Primary metabolites in mouse heart tissue from wild-type controls of the R403Q myosin heavy chain cardiomyopathy model

Hearts were taken from control mice of the R403Q myosin heavy chain model of hypertrophic cardiomyopathy. Each heart was excised while still beating and frozen within 15 seconds to preserve labile metabolites. Gas chromatography–time-of-flight mass spectrometry after chemical derivatization measures small polar metabolites such as amino acids, organic acids, sugars and fatty acids.

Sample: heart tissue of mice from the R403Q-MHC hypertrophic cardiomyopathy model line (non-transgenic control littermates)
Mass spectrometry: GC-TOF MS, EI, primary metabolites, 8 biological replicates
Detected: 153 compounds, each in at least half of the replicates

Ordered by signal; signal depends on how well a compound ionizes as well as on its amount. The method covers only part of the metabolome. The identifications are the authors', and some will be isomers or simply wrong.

| Rank | Compound |
| --- | --- |
| 1 | Pyroglutamic acid |
| 2 | Creatinine |
| 3 | Taurine |
| 4 | Lactic acid |
| 5 | Glutamic acid |
| 6 | Cholesterol |
| 7 | Aspartic acid |
| 8 | Urea |
| 9 | Alanine |
| 10 | Pyrophosphate |
| 11 | myo-Inositol |
| 12 | Nicotinamide |
| 13 | Glycine |
| 14 | Glycerol |
| 15 | Fumaric acid |
| 16 | Serine |
| 17 | Phosphate |
| 18 | Glucose |
| 19 | Inosine |
| 20 | Methyl phosphate |
| 21 | Leucine |
| 22 | Malic acid |
| 23 | Valine |
| 24 | Hypoxanthine |
| 25 | Threonine |
| 26 | Isoleucine |
| 27 | Threonic acid |
| 28 | IMP |
| 29 | Succinic acid |
| 30 | Methionine |
| 31 | Lauric acid |
| 32 | Citric acid |
| 33 | Phenylalanine |
| 34 | Tyrosine |
| 35 | Maltose |
| 36 | 3-Hydroxybutyric acid |
| 37 | Pyruvic acid |
| 38 | Methylmalonic acid |
| 39 | Uridine |
| 40 | Arachidonic acid |
| 41 | 1,5-Anhydroglucitol |
| 42 | Oleic acid |
| 43 | Glucose 1-phosphate |
| 44 | MG 18:1 |
| 45 | Adenosine |
| 46 | Linoleic acid |
| 47 | Squalene |
| 48 | Uracil |
| 49 | Proline |
| 50 | N-Acetylaspartic acid |
| 51 | Adenine |
| 52 | Glycocyamine |
| 53 | Glycerol 3-phosphate |
| 54 | Lysine |
| 55 | Ornithine |
| 56 | Dehydroascorbic acid |
| 57 | 2,5-Dihydroxypyrazine |
| 58 | Pantothenic acid |
| 59 | 2-Hydroxyglutaric acid |
| 60 | 2-Hydroxybutyric acid |
| 61 | Benzoic acid |
| 62 | Heptadecanoic acid |
| 63 | alpha-Tocopherol |
| 64 | Hexitol |
| 65 | Aminomalonic acid |
| 66 | Arachidic acid |
| 67 | 5'-Methylthioadenosine |
| 68 | Phosphoethanolamine |
| 69 | Glutamine |
| 70 | beta-Sitosterol |
| 71 | Myristic acid |
| 72 | Hexose |
| 73 | Benzyl alcohol |
| 74 | Arabitol |
| 75 | Glycolic acid |
| 76 | Xylitol |
| 77 | Lyxitol |
| 78 | Inositol monophosphate |
| 79 | Cellobiose |
| 80 | MG 16:0 |
| 81 | Glutathione |
| 82 | Trans-4-hydroxyproline |
| 83 | UDP-N-acetylglucosamine |
| 84 | Homoserine |
| 85 | Mannitol |
| 86 | 2-Aminobutyric acid |
| 87 | Oxalic acid |
| 88 | Ribose |
| 89 | Nonadecanoic acid |
| 90 | Citrulline |
| 91 | Xanthine |
| 92 | Behenic acid |
| 93 | Erythronic acid lactone |
| 94 | Sorbitol |
| 95 | Capric acid |
| 96 | Pseudouridine |
| 97 | Glyceric acid |
| 98 | AMP |
| 99 | MG 18:0 |
| 100 | Hippuric acid |
| 101 | Ribitol |
| 102 | Lyxose |
| 103 | Putrescine |
| 104 | 2-Hydroxyvaleric acid |
| 105 | 4-Hydroxybenzoic acid |
| 106 | Maltotriose |
| 107 | Methionine sulfoxide |
| 108 | Dihydrocholesterol |
| 109 | Guanosine |
| 110 | Glycerol-3-galactoside |
| 111 | Hexadecylglycerol |
| 112 | Salicylaldehyde |
| 113 | Pentonic acid |
| 114 | Ribonic acid |
| 115 | UDP-glucuronic acid |
| 116 | Cysteine |
| 117 | Sucrose |
| 118 | beta-Alanine |
| 119 | Adipic acid |
| 120 | Xylonolactone |
| 121 | 2-Oxoglutaric acid |
| 122 | Thymine |
| 123 | Tagatose |
| 124 | Isohexonic acid |
| 125 | Pipecolic acid |
| 126 | Tryptophan |
| 127 | 5-Methoxytryptamine |
| 128 | Gondoic acid |
| 129 | Norepinephrine |
| 130 | Uric acid |
| 131 | Fructose |
| 132 | Octadecylglycerol |
| 133 | 1,2,4-Benzenetriol |
| 134 | Indole-3-lactic acid |
| 135 | Lactose |
| 136 | 4-Hydroxybutyric acid |
| 137 | 3,6-Anhydrogalactose |
| 138 | Galacturonic acid |
| 139 | Lactulose |
| 140 | Lignoceric acid |
| 141 | Palmitoleic acid |
| 142 | Pinitol |
| 143 | 3-Hydroxypalmitic acid |
| 144 | Octadecanol |
| 145 | 1,3-Dihydroxypyridine |
| 146 | 2-Aminoadipic acid |
| 147 | Glucose 6-phosphate |
| 148 | N-Acetylhexosamine |
| 149 | Ascorbic acid |
| 150 | Hexose phosphate |
| 151 | 4-Hydroxyphenyllactic acid |
| 152 | Pyrogallol |
| 153 | 4-Hydroxyhippuric acid |

Taurine, lactate, glutamate, aspartate and alanine rank near the top, which fits working cardiac muscle. Pyroglutamic acid and creatinine can form during sample derivatization from glutamine or glutamate and from creatine, so their high ranks may partly reflect those precursors.